Small molecules identified in a commercial vinegar by LC-MS/MS

A commercial vinegar was extracted with ethanol and analysed by reversed-phase liquid chromatography with tandem mass spectrometry in positive ion mode. Vinegar is made in two fermentation steps: yeast turn sugars into ethanol, and acetic acid bacteria then oxidize the ethanol to acetic acid. Compounds were named by library matching of fragment spectra.

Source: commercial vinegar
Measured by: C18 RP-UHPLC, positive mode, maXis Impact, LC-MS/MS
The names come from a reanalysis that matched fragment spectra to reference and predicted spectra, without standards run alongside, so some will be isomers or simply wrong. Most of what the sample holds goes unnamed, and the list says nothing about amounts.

Citrulline
Indolelactic acid
Phenylalanine
Tetrahydroharman-3-carboxylic acid
Tryptophan

Indolelactic acid and tetrahydroharman-3-carboxylic acid are tryptophan derivatives typical of fermented products.